**CD630_27760, Glycosyl transferase, family 2 in Clostridioides difficile [Q183L3]**

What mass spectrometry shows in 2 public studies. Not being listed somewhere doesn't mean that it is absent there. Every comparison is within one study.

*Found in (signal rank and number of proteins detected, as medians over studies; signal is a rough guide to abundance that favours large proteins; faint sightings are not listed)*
  cultured cells (Clostridioides difficile with Agathobacter rectalis); no. 540 of 1700 (1 study)
  cultured cells; no. 810 of 1700 (2 studies, 790 to 820)

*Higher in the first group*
  Clostridioides difficile 630 grown anaerobically in mGAM medium; co-culture with Agathobacter rectalis vs mono-culture: 1.7x (n=4)